Title: RHTO_03807 (Acetyltransferase GNAT family), Rhodotorula toruloides

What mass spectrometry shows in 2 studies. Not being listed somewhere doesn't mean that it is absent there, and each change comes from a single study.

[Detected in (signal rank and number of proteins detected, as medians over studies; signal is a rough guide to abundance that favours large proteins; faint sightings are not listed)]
cultured cells — #1100 of 3000 (2 studies, 290 to 1800)

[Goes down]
120 h stationary phase vs 48 h exponential phase [Rhodotorula toruloides cells grown on xylose in batch bioreactors]: 2-fold (n=3)
168 h late stationary phase vs 48 h exponential phase [Rhodotorula toruloides cells grown on xylose in batch bioreactors]: 2.8-fold (n=3)